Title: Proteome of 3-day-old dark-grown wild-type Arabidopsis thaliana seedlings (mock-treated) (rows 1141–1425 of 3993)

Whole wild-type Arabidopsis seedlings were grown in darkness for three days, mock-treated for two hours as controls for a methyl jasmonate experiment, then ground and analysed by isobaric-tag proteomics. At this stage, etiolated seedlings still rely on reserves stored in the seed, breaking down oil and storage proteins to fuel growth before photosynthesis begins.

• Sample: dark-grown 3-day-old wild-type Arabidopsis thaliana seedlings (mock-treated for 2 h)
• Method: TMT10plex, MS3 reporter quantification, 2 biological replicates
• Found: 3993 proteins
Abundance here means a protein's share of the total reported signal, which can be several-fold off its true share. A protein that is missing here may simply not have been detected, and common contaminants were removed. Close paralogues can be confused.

ASP5 (Aspartate aminotransferase, chloroplastic): 0.021%; PRF1 (Profilin-1): 0.021%; At2g33410 (RNA-binding (RRM/RBD/RNP motifs) family protein): 0.021%; AT5G64250 (Aldolase-type TIM barrel family protein): 0.021%; FAB2 (Stearoyl-[acyl-carrier-protein] 9-desaturase 7, chloroplastic): 0.021%; rps3 (Small ribosomal subunit protein uS3c): 0.021%; ARA1 (L-arabinokinase): 0.021%; RPL7D (Large ribosomal subunit protein uL30w): 0.021%; GEM (GLABRA2 expression modulator): 0.021%; POP2 (Gamma-aminobutyrate transaminase POP2, mitochondrial): 0.021%; BCHC2 (BEACH domain-containing protein C2): 0.021%; QS (Quinolinate synthase, chloroplastic): 0.021%; EXA1 (Protein ESSENTIAL FOR POTEXVIRUS ACCUMULATION 1): 0.021%; BDX (Protein BIIDXI): 0.021%.
PEX14 (Peroxisomal membrane protein PEX14): 0.021%; RPL32B (Large ribosomal subunit protein eL32y): 0.021%; SCL30 (Serine/arginine-rich SC35-like splicing factor SCL30): 0.021%; UBC35 (Ubiquitin-conjugating enzyme E2 35): 0.021%; PROC1 (Pyrroline-5-carboxylate reductase): 0.021%; At2g35605 (SWIB/MDM2 domain superfamily protein): 0.021%; At5g65750 (2-oxoglutarate dehydrogenase, E1 component): 0.021%; AT1G66070 (Translation initiation factor eIF3 subunit): 0.021%; COR47 (Dehydrin COR47): 0.021%; At3g23450 (unknown protein): 0.02%; IBR3 (Probable acyl-CoA dehydrogenase IBR3): 0.02%; AT5G26260.1 (TRAF-like family protein): 0.02%; AT2G25160.1 (cytochrome P450, family 82, subfamily F, polypeptide 1): 0.02%; UGT89C1 (Flavonol 7-O-rhamnosyltransferase): 0.02%.
AT3G16040 (Translation machinery associated TMA7): 0.02%; AT1G64650 (Major facilitator superfamily protein): 0.02%; AT3G54760 (dentin sialophosphoprotein-related): 0.02%; UCH3 (Ubiquitin carboxyl-terminal hydrolase 3): 0.02%; WIN1 (Acetylornithine aminotransferase, chloroplastic/mitochondrial): 0.02%; RPS1 (Small ribosomal subunit protein bS1c): 0.02%; ORP3C (Oxysterol-binding protein-related protein 3C): 0.02%; PCNA (Proliferating cellular nuclear antigen 1): 0.02%; TOM20-2 (Mitochondrial import receptor subunit TOM20-2): 0.02%; CYTC-2 (Cytochrome c-2): 0.02%; BCAT3 (Branched-chain-amino-acid aminotransferase 3, chloroplastic): 0.02%; MAP2B (Methionine aminopeptidase 2B): 0.02%; BGLU21 (Beta-glucosidase 21): 0.02%; RBP45A (Polyadenylate-binding protein RBP45A): 0.02%.
ISPG (4-hydroxy-3-methylbut-2-en-1-yl diphosphate synthase (ferredoxin), chloroplastic): 0.02%; AT1G49670.1 (ARP protein (REF)): 0.02%; YMF19 (ATP synthase protein YMF19): 0.02%; At3g20670 (Probable histone H2A.2): 0.02%; UGD4 (UDP-glucose 6-dehydrogenase 4): 0.02%; NAD9 (NADH dehydrogenase [ubiquinone] iron-sulfur protein 3): 0.02%; GLN2 (Glutamine synthetase, chloroplastic/mitochondrial): 0.02%; At1g04170 (eukaryotic translation initiation factor 2 gamma subunit): 0.02%; MDH2 (Malate dehydrogenase 2, cytoplasmic): 0.02%; At2g37500 (Arginine biosynthesis bifunctional protein ArgJ, chloroplastic): 0.02%; GLN1-2 (Glutamine synthetase cytosolic isozyme 1-2): 0.02%; BIG3 (Brefeldin A-inhibited guanine nucleotide-exchange protein 3): 0.02%; ARP4 (Actin-related protein 4): 0.02%; PYL2 (Abscisic acid receptor PYL2): 0.02%.
CAD5 (Cinnamyl alcohol dehydrogenase 5): 0.02%; ATS3A (Embryo-specific protein ATS3A): 0.02%; At3g60450 (Phosphoglycerate mutase family protein): 0.02%; ATR1 (NADPH--cytochrome P450 reductase 1): 0.02%; SCAMP4 (Secretory carrier-associated membrane protein 4): 0.02%; ERDJ2A (DnaJ protein ERDJ2A): 0.02%; WLIM2B (LIM domain-containing protein WLIM2b): 0.019%; RPS17 (Small ribosomal subunit protein uS17c): 0.019%; At4g18440 (L-Aspartase-like family protein): 0.019%; HSP17.7 (17.7 kDa class II heat shock protein): 0.019%; BSL2 (Serine/threonine-protein phosphatase BSL2): 0.019%; GC6 (Golgin candidate 6): 0.019%; WIN2/At5g24940 (Probable protein phosphatase 2C 59): 0.019%; ILA (Protein ILITYHIA): 0.019%.
IQD32 (Protein IQ-DOMAIN 32): 0.019%; At3g01800 (Ribosome recycling factor): 0.019%; PLDDELTA (Phospholipase D delta): 0.019%; At1g60070 (AP-1 complex subunit gamma-2): 0.019%; CESA1 (Cellulose synthase A catalytic subunit 1 [UDP-forming]): 0.019%; At4g14360 (Probable methyltransferase PMT3): 0.019%; CYS4 (Cysteine proteinase inhibitor 4): 0.019%; CLO/GFL (110 kDa U5 small nuclear ribonucleoprotein component CLO): 0.019%; PIP2-1 (Aquaporin PIP2-1): 0.019%; PNM1 (Small ribosomal subunit protein mL104 (rPPR9)): 0.019%; FIP1 (GEM-like protein 1): 0.019%; At1g62020 (Coatomer subunit alpha-1): 0.019%; GRP3S (Glycine-rich protein 3 short isoform): 0.019%; GLDH (L-galactono-1,4-lactone dehydrogenase, mitochondrial): 0.019%.
GLL23 (Inactive GDSL esterase/lipase-like protein 23): 0.019%; CID4 (Polyadenylate-binding protein-interacting protein 4): 0.019%; ACBP6 (Acyl-CoA-binding domain-containing protein 6): 0.019%; At2g39080 (NAD(P)-binding Rossmann-fold superfamily protein): 0.019%; PHOS34 (Universal stress protein PHOS34): 0.019%; TL29 (Thylakoid lumenal 29 kDa protein, chloroplastic): 0.019%; At4g27450 (Aluminium induced protein with YGL and LRDR motifs): 0.019%; AT4G17100.1: 0.019%; EMB2731 (ER membrane protein complex subunit 8/9 homolog): 0.019%; P4H2 (Prolyl 4-hydroxylase 2): 0.019%; RABA1E (Ras-related protein RABA1e): 0.019%; RNS2 (Ribonuclease 2): 0.019%; NAP1;3 (Nucleosome assembly protein 1;3): 0.019%; AT3G23600 (alpha/beta-Hydrolases superfamily protein): 0.019%.
HOZ (Non-canonical heme oxygenase HOZ, chloroplastic): 0.019%; RCA (Ribulose bisphosphate carboxylase/oxygenase activase, chloroplastic): 0.019%; At5g10920 (Argininosuccinate lyase, chloroplastic): 0.019%; PAP3 (Probable plastid-lipid-associated protein 3, chloroplastic): 0.019%; AT5G08450.3 (FUNCTIONS IN: molecular_function unknown): 0.019%; At3g17940 (Galactose mutarotase-like superfamily protein): 0.019%; PRP8A/PRP8B (Pre-mRNA-processing-splicing factor 8A): 0.019%; TRS130 (Trafficking protein particle complex II-specific subunit 130 homolog): 0.019%; SCPL49 (Serine carboxypeptidase-like 49): 0.019%; AT5G13360 (Auxin-responsive GH3 family protein): 0.019%; AT5G66530 (Galactose mutarotase-like superfamily protein): 0.019%; GGAT2 (Glutamate--glyoxylate aminotransferase 2): 0.019%; RBP45C (Polyadenylate-binding protein RBP45C): 0.019%; NCA1 (Protein NCA1): 0.019%.
RPL10 (Large ribosomal subunit protein uL10c): 0.019%; PRP39-1 (Pre-mRNA-processing factor 39-1): 0.019%; BGLU44 (Beta-glucosidase 44): 0.019%; CLPR2 (ATP-dependent Clp protease proteolytic subunit-related protein 2, chloroplastic): 0.019%; At4g20830 (Berberine bridge enzyme-like 19): 0.019%; SPT6 (Transcription elongation factor SPT6 homolog): 0.019%; AT1G03220.1 (Eukaryotic aspartyl protease family protein): 0.019%; PMM (Phosphomannomutase): 0.018%; At5g06060 (Tropinone reductase homolog At5g06060): 0.018%; AT3G27160.1 (Ribosomal protein S21 family protein): 0.018%; AT5G21060 (Glyceraldehyde-3-phosphate dehydrogenase-like family protein): 0.018%; DPE2 (4-alpha-glucanotransferase DPE2): 0.018%; BIG (Auxin transport protein BIG): 0.018%; LGALDH (L-galactose dehydrogenase): 0.018%.
MSI4 (WD-40 repeat-containing protein MSI4): 0.018%; MBS2 (Protein METHYLENE BLUE SENSITIVITY 2): 0.018%; At1g55890 (Small ribosomal subunit protein mS78 (rPPR3a)): 0.018%; AT5G36210.1 (alpha/beta-Hydrolases superfamily protein): 0.018%; At5g52840 (Probable NADH dehydrogenase [ubiquinone] 1 alpha subcomplex subunit 5, mitochondrial): 0.018%; AT2G23820 (Metal-dependent phosphohydrolase): 0.018%; S-ACP-DES5/S-ACP-DES1 (Stearoyl-[acyl-carrier-protein] 9-desaturase 5, chloroplastic): 0.018%; At5g16930 (AAA-type ATPase family protein): 0.018%; ACS (Acetyl-coenzyme A synthetase, chloroplastic/glyoxysomal): 0.018%; AT3G53750.1 (actin 3): 0.018%; SDH5 (Succinate dehydrogenase subunit 5, mitochondrial): 0.018%; AT5G03660 (Family of unknown function (DUF662)): 0.018%; PHB2 (Prohibitin-2, mitochondrial): 0.018%; LACS7 (Long chain acyl-CoA synthetase 7, peroxisomal): 0.018%.
AHASS2 (Acetolactate synthase small subunit 2, chloroplastic): 0.018%; PNP1 (Polyribonucleotide nucleotidyltransferase 1, chloroplastic): 0.018%; GSTU7 (Glutathione S-transferase U7): 0.018%; RABE1A (Ras-related protein RABE1a): 0.018%; PILS5 (Protein PIN-LIKES 5): 0.018%; SVR3 (Putative elongation factor TypA-like SVR3, chloroplastic): 0.018%; HIT4 (Protein HEAT INTOLERANT 4): 0.018%; HMGS (Hydroxymethylglutaryl-CoA synthase): 0.018%; At5g43830 (Aluminium induced protein with YGL and LRDR motifs): 0.018%; PBP2 (PYK10-binding protein 2): 0.018%; NRPB2 (DNA-directed RNA polymerase II subunit 2): 0.018%; SDR4 (Short-chain dehydrogenase reductase 4): 0.018%; RPP2A (Large ribosomal subunit protein P2z): 0.018%; TRN1 (Transportin-1): 0.018%.
MOB1A/MOB1B (MOB kinase activator-like 1A): 0.018%; AT5G46020.1: 0.018%; At3g02480 (Late embryogenesis abundant protein (LEA) family protein): 0.018%; rpl2-A (Large ribosomal subunit protein uL2cz/uL2cy): 0.018%; CLMP1 (Protein CLMP1): 0.018%; At3g07680 (Transmembrane emp24 domain-containing protein p24beta2): 0.018%; At1g09870 (histidine acid phosphatase family protein): 0.018%; ERDJ3B (DnaJ protein ERDJ3B): 0.018%; At1g69030 (BSD domain-containing protein): 0.018%; At1g13690 ((thale cress) hypothetical protein): 0.018%; DRG3 (Developmentally-regulated G-protein 3): 0.018%; AAO2 (Indole-3-acetaldehyde oxidase): 0.018%; AT1G12230 (Aldolase superfamily protein): 0.018%; HIR3 (Hypersensitive-induced response protein 3): 0.018%.
At2g39960 (Signal peptidase complex subunit 2): 0.018%; SCPL26 (Serine carboxypeptidase-like 26): 0.018%; DRG1/DRG2 (Developmentally-regulated G-protein 1): 0.018%; AT5G19780.1 (tubulin alpha-5): 0.018%; FTSH4 (ATP-dependent zinc metalloprotease FTSH 4, mitochondrial): 0.018%; AT5G18230 (transcription regulator NOT2/NOT3/NOT5 family protein): 0.018%; EIF2A (Eukaryotic translation initiation factor 2 subunit alpha): 0.018%; At3g20820 (Leucine-rich repeat (LRR) family protein): 0.018%; ECP31 (Late embryogenesis abundant protein 32): 0.018%; At4g29480 (Mitochondrial ATP synthase subunit G protein): 0.018%; RPS29A (Small ribosomal subunit protein uS14z/uS14y/uS14x): 0.017%; AKR2A (Ankyrin repeat domain-containing protein 2A): 0.017%; TMN11 (Transmembrane 9 superfamily member 11): 0.017%; PYR1 (Abscisic acid receptor PYR1): 0.017%.
GSDA (Guanosine deaminase): 0.017%; RPN12A (26S proteasome non-ATPase regulatory subunit 8 homolog A): 0.017%; At5g66590 (CAP (Cysteine-rich secretory proteins, Antigen 5, and Pathogenesis-related 1 protein) superfamily protein): 0.017%; PMEI7 (Pectinesterase inhibitor 7): 0.017%; PFK7 (ATP-dependent 6-phosphofructokinase 7): 0.017%; FTSH5/FTSH1 (ATP-dependent zinc metalloprotease FTSH 5, chloroplastic): 0.017%; OASC (Cysteine synthase, mitochondrial): 0.017%; At5g53850 (Probable bifunctional methylthioribulose-1-phosphate dehydratase/enolase-phosphatase E1): 0.017%; FSD1 (Superoxide dismutase [Fe] 1, chloroplastic): 0.017%; CP33 (RNA-binding protein CP33, chloroplastic): 0.017%; GER2 (Putative GDP-L-fucose synthase 2): 0.017%; LYSA1 (Diaminopimelate decarboxylase 1, chloroplastic): 0.017%; AT2G10940 (Bifunctional inhibitor/lipid-transfer protein/seed storage 2S albumin superfamily protein): 0.017%; EIF(ISO)4G2 (Eukaryotic translation initiation factor isoform 4G-2): 0.017%.
HIR4 (Hypersensitive-induced response protein 4): 0.017%; PUR2 (Phosphoribosylamine--glycine ligase, chloroplastic): 0.017%; SE (Serrate RNA effector molecule): 0.017%; At4g15610 (CASP-like protein 1D1): 0.017%; At1g75680 (Endoglucanase 10): 0.017%; SDH (Sorbitol dehydrogenase): 0.017%; MDAR3 (Monodehydroascorbate reductase 3): 0.017%; At4g01400 (Pentatricopeptide repeat-containing protein At4g01400, mitochondrial): 0.017%; At3g05260 (Glucose and ribitol dehydrogenase homolog 2): 0.017%; AT1G74910.2 (ADP-glucose pyrophosphorylase family protein): 0.017%; PVA22 (Vesicle-associated protein 2-2): 0.017%; GDPDL3 (Glycerophosphodiester phosphodiesterase GDPDL3): 0.017%; SLY1 (SEC1 family transport protein SLY1): 0.017%; SEC5A (Exocyst complex component SEC5A): 0.017%.
AT4G36600.1 (Late embryogenesis abundant (LEA) protein): 0.017%; CDA1 (Cytidine deaminase 1): 0.017%; AT1G76140 (Prolyl oligopeptidase family protein): 0.017%; RPL27C (Large ribosomal subunit protein eL27x): 0.017%; GAUT8 (Galacturonosyltransferase 8): 0.017%; CLPR3 (ATP-dependent Clp protease proteolytic subunit-related protein 3, chloroplastic): 0.017%; GWD3 (Phosphoglucan, water dikinase, chloroplastic): 0.017%; JAL33 (Jacalin-related lectin 33): 0.017%; At1g73230 (Nascent polypeptide-associated complex subunit beta): 0.017%; MAP65-1 (65-kDa microtubule-associated protein 1): 0.017%; ACR11 (ACT domain-containing protein ACR11): 0.017%; CASP (Protein CASP): 0.017%; AT3G61820.1 (Eukaryotic aspartyl protease family protein): 0.017%; GRH1 (GRR1-like protein 1): 0.017%.
AT4G35360 (Pantothenate kinase): 0.017%; RH14 (DEAD-box ATP-dependent RNA helicase 14): 0.017%; EIF4B1 (Eukaryotic translation initiation factor 4B1): 0.017%; PME36 (Probable pectinesterase/pectinesterase inhibitor 36): 0.017%; At3g12390 (Nascent polypeptide-associated complex subunit alpha-like protein 1): 0.017%; At1g16210 (unknown protein): 0.017%; GRIP (Protein GRIP): 0.017%; PATROL1 (Protein unc-13 homolog): 0.017%; At4g02580 (NADH dehydrogenase [ubiquinone] flavoprotein 2, mitochondrial): 0.017%; At1g32060 (Phosphoribulokinase, chloroplastic): 0.017%; P4H4 (Probable prolyl 4-hydroxylase 4): 0.017%; VPS54 (Vacuolar protein sorting-associated protein 54, chloroplastic): 0.017%; HAT (Zinc finger BED domain-containing protein DAYSLEEPER): 0.017%; LACS1 (Long chain acyl-CoA synthetase 1): 0.017%.
NSP4 (Thiohydroximate-O-sulfate sulfur/sulfate-lyase (nitrile-forming) NSP4): 0.016%; PPC3-1.2 (Probable protein phosphatase 2C 20): 0.016%; SS1 (Starch synthase 1, chloroplastic/amyloplastic): 0.016%; At2g18510 (RNA-binding (RRM/RBD/RNP motifs) family protein): 0.016%; PIRL9 (Plant intracellular Ras-group-related LRR protein 9): 0.016%; RPI3 (Probable ribose-5-phosphate isomerase 3, chloroplastic): 0.016%; CYTB5-E (Cytochrome b5 isoform E): 0.016%; COG1 (Conserved oligomeric Golgi complex subunit 1): 0.016%; CAS (Exportin-2): 0.016%; RNU1 (U1 small nuclear ribonucleoprotein 70 kDa): 0.016%; RABB1C (Ras-related protein RABB1c): 0.016%; At2g45640 (Histone deacetylase complex subunit SAP18): 0.016%; At5g13560 (unknown protein): 0.016%; FIB1/FIB2 (rRNA 2'-O-methyltransferase fibrillarin 1): 0.016%.
EIF4B3 (Eukaryotic translation initiation factor 4B3): 0.016%; At1g04190 (Tetratricopeptide repeat (TPR)-like superfamily protein): 0.016%; RBCS-1A (Ribulose bisphosphate carboxylase small subunit 1A, chloroplastic): 0.016%; CARA (Carbamoyl phosphate synthase small chain, chloroplastic): 0.016%; XTH31 (Xyloglucan endotransglucosylase/hydrolase protein 31): 0.016%; At4g38370 (Phosphoglycerate mutase family protein): 0.016%; At2g05830 (Methylthioribose-1-phosphate isomerase): 0.016%; At1g31730 (AP-4 complex subunit epsilon): 0.016%; FKBP53 (Peptidyl-prolyl cis-trans isomerase FKBP53): 0.016%; SCPL25 (Serine carboxypeptidase-like 25): 0.016%; RPL13D (Large ribosomal subunit protein eL13x): 0.016%; At4g33640 (Costars family protein At4g33640): 0.016%; AT4G32930 (unknown protein): 0.016%; RPL3A (Large ribosomal subunit protein uL3c): 0.016%.
MVD1 (Diphosphomevalonate decarboxylase MVD1, peroxisomal): 0.016%; CGR2 (Probable pectin methylesterase CGR2): 0.016%; AT3G12670.1 (CTP synthase family protein): 0.016%; IMPA4 (Importin subunit alpha-4): 0.016%; AT1G16770 (unknown protein): 0.016%; AT2G21270 (ubiquitin fusion degradation 1): 0.016%; SH3P2 (SH3 domain-containing protein 2): 0.016%; PAP26 (Bifunctional purple acid phosphatase 26): 0.016%; OVA3 (Glutamate--tRNA ligase, chloroplastic/mitochondrial): 0.016%; At5g39410 (Probable mitochondrial saccharopine dehydrogenase-like oxidoreductase At5g39410): 0.016%; PNP2 (Polyribonucleotide nucleotidyltransferase 2, mitochondrial): 0.016%; RPL36A (Large ribosomal subunit protein eL36z): 0.016%; PSBP1/PSBP2 (Oxygen-evolving enhancer protein 2-1, chloroplastic): 0.016%; FYPP3/FYPP1 (Phytochrome-associated serine/threonine-protein phosphatase 3): 0.016%.
OPR3 (12-oxophytodienoate reductase 3): 0.016%; JAL22 (Jacalin-related lectin 22): 0.016%; LSM7 (Sm-like protein LSM7): 0.016%; CSP2 (Cold shock protein 2): 0.016%; ASPG1 (Protein ASPARTIC PROTEASE IN GUARD CELL 1): 0.016%.